**Rattus norvegicus Neural proliferation, differentiation and control, 1 (Npdc1)**

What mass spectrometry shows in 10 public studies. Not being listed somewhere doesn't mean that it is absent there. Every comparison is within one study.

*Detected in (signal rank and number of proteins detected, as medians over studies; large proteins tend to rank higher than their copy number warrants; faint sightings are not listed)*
  cultured neuronal cells	rank 2100 of 6300 (1 study)
  PC12 cells	rank 1800 of 3600 (1 study)
  neurointermediate lobe of pituitary	rank 2900 of 7400 (2 studies, 2800 to 2900)
  hippocampus	rank 3600 of 8000 (3 studies, 3300 to 5000)
  spinal cord	rank 3400 of 7100 (1 study)
  INS-1E cells	rank 4300 of 10000 (1 study)
  medial amygdala	rank 3200 of 4500 (1 study)

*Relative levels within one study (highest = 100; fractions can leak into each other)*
  fractions of INS-1E cells: membranes 100, whole 57, nucleus 33, cytoplasm 2

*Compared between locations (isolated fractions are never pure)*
  Rattus norvegicus INS-1E cells | cytoplasm vs total lysate | 44x lower (n=3)
  Rattus norvegicus INS-1E cells | nucleus vs total lysate | 1.8x lower (n=3)